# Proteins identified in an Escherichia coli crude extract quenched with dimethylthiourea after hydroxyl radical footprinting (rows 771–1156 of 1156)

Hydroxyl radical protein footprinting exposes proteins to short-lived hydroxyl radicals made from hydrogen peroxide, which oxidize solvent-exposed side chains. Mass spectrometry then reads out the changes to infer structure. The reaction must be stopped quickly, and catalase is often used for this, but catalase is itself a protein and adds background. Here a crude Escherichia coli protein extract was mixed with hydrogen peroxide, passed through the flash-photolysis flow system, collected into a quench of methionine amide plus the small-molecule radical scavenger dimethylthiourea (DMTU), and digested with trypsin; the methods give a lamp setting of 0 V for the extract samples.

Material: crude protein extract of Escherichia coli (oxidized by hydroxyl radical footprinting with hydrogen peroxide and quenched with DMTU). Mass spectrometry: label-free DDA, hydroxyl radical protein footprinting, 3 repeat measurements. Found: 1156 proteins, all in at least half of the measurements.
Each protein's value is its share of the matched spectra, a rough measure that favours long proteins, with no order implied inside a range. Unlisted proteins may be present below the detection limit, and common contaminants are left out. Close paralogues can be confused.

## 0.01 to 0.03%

* argP
* aroK
* azoR
* bamD
* cbpA
* cmoA
* coaBC
* cpoB
* cysC
* cysG
* dcd
* deaD
* dsdA
* dxs
* ECBD_0044
* ECBD_0075
* ECBD_0141
* ECBD_0185
* ECBD_0215
* ECBD_0249
* ECBD_0253
* ECBD_0276
* ECBD_0292
* ECBD_0293
* ECBD_0306
* ECBD_0314
* ECBD_0319
* ECBD_0330
* ECBD_0392
* ECBD_0393
* ECBD_0512
* ECBD_0513
* ECBD_0538
* ECBD_0545
* ECBD_0560
* ECBD_0565
* ECBD_0567
* ECBD_0637
* ECBD_0732
* ECBD_0749
* ECBD_0782
* ECBD_0802
* ECBD_0837
* ECBD_0910
* ECBD_0912
* ECBD_0939
* ECBD_1017
* ECBD_1025
* ECBD_1057
* ECBD_1087
* ECBD_1090
* ECBD_1291
* ECBD_1344
* ECBD_1491
* ECBD_1545
* ECBD_1617
* ECBD_1771
* ECBD_1836
* ECBD_1858
* ECBD_1864
* ECBD_1906
* ECBD_1920
* ECBD_1982
* ECBD_1996
* ECBD_2060
* ECBD_2062
* ECBD_2131
* ECBD_2159
* ECBD_2190
* ECBD_2209
* ECBD_2294
* ECBD_2311
* ECBD_2312
* ECBD_2327
* ECBD_2347
* ECBD_2358
* ECBD_2365
* ECBD_2400
* ECBD_2423
* ECBD_2430
* ECBD_2444
* ECBD_2469
* ECBD_2499
* ECBD_2548
* ECBD_2591
* ECBD_2643
* ECBD_2693
* ECBD_2709
* ECBD_2715
* ECBD_2716
* ECBD_2718
* ECBD_2803
* ECBD_2804
* ECBD_2821
* ECBD_2895
* ECBD_2914
* ECBD_2936
* ECBD_2975
* ECBD_2986
* ECBD_2993
* ECBD_3063
* ECBD_3090
* ECBD_3162
* ECBD_3163
* ECBD_3224
* ECBD_3237
* ECBD_3242
* ECBD_3320
* ECBD_3328
* ECBD_3333
* ECBD_3399
* ECBD_3430
* ECBD_3467
* ECBD_3492
* ECBD_3510
* ECBD_3623
* ECBD_3630
* ECBD_3774
* ECBD_3775
* ECBD_3812
* ECBD_3823
* ECBD_3866
* ECBD_3872
* ECBD_3875
* ECBD_3893
* ECBD_3917
* ECBD_3924
* ECBD_3976
* ECBD_3980
* ECBD_4023
* ECBD_4112
* ECBD_4181
* ECBD_4191
* ECBD_4212
* ECBD_4228
* ECBD_4229
* ECBD_4308
* ECBD_4319
* eco
* engB
* entH
* erpA
* fmt
* ghrA
* glk
* gppA
* hflX
* hfq
* htpX
* ispE
* ispG
* kefG
* ligA
* lolB
* lolD
* lpoB
* moaC
* mpl
* murF
* nagB
* nuoA
* panD
* pcnB
* pdxH
* ppnP
* purN
* pyrF
* pyrH
* queF
* radA
* rdgC
* ribA
* rlmB
* rlmJ
* rlmL
* rpmG
* rpoS
* rraB
* rsgA
* rsmA
* rsmI
* ruvA
* secY
* seqA
* smpB
* speE
* tdk
* tgt
* thiL
* trpD
* ubiE
* ubiK
* uxuA
* wzzE
* xseB
* ybeY
* ybhG
* ybjQ
* yceI
* yqgE

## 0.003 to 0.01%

* add
* ais
* bioD
* bioH
* btuE
* clsA
* cmk
* cmoB
* cutA
* cutC
* dapF
* dmsD
* dnaT
* dsbD
* ECBD_0126
* ECBD_0160
* ECBD_0180
* ECBD_0195
* ECBD_0210
* ECBD_0213
* ECBD_0248
* ECBD_0286
* ECBD_0287
* ECBD_0348
* ECBD_0387
* ECBD_0403
* ECBD_0472
* ECBD_0499
* ECBD_0519
* ECBD_0547
* ECBD_0551
* ECBD_0555
* ECBD_0584
* ECBD_0588
* ECBD_0655
* ECBD_0671
* ECBD_0705
* ECBD_0714
* ECBD_0744
* ECBD_0762
* ECBD_0772
* ECBD_0794
* ECBD_0842
* ECBD_0911
* ECBD_0913
* ECBD_0942
* ECBD_1035
* ECBD_1036
* ECBD_1088
* ECBD_1108
* ECBD_1159
* ECBD_1251
* ECBD_1279
* ECBD_1293
* ECBD_1316
* ECBD_1317
* ECBD_1366
* ECBD_1369
* ECBD_1377
* ECBD_1383
* ECBD_1410
* ECBD_1467
* ECBD_1558
* ECBD_1613
* ECBD_1738
* ECBD_1745
* ECBD_1794
* ECBD_1801
* ECBD_1895
* ECBD_1916
* ECBD_1962
* ECBD_2072
* ECBD_2112
* ECBD_2147
* ECBD_2226
* ECBD_2248
* ECBD_2315
* ECBD_2485
* ECBD_2505
* ECBD_2513
* ECBD_2515
* ECBD_2564
* ECBD_2681
* ECBD_2698
* ECBD_2726
* ECBD_2801
* ECBD_2839
* ECBD_2863
* ECBD_2869
* ECBD_2884
* ECBD_2910
* ECBD_2949
* ECBD_2950
* ECBD_3084
* ECBD_3113
* ECBD_3130
* ECBD_3175
* ECBD_3234
* ECBD_3250
* ECBD_3262
* ECBD_3267
* ECBD_3342
* ECBD_3417
* ECBD_3420
* ECBD_3537
* ECBD_3538
* ECBD_3591
* ECBD_3626
* ECBD_3767
* ECBD_3880
* ECBD_3887
* ECBD_3923
* ECBD_3981
* ECBD_4033
* ECBD_4132
* ECBD_4143
* ECBD_4199
* ECBD_4233
* ECBD_4238
* ECBD_4307
* era
* fadA
* garR
* gloB
* gmk
* grcA
* greA
* hemG
* infA
* ispD
* ispH
* lptA
* mdoH
* mdtA
* metAS
* metJ
* miaA
* minC
* murI
* nanR
* nnrD
* nuoB
* pdxA
* pgsA
* pyrI
* rimM
* rimP
* rnc
* rph
* rpmF
* rsxG
* ruvB
* secF
* slyA
* sulA
* surE
* thiI
* tmk
* tolR
* trmB
* trmL
* ubiC
* uxaC
* wecG
* xseA
* ybeD
* ybeM
* ycaR
* yccX
* yebC
* ynfB
* zapA

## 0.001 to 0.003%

* argR
* coaE
* ECBD_0733
* ECBD_1109
* ECBD_1273
* ECBD_1853
* ECBD_1862
* ECBD_2534
* ECBD_2892
* ECBD_3067
* ECBD_3300
* ECBD_3968
* iraP
* mobA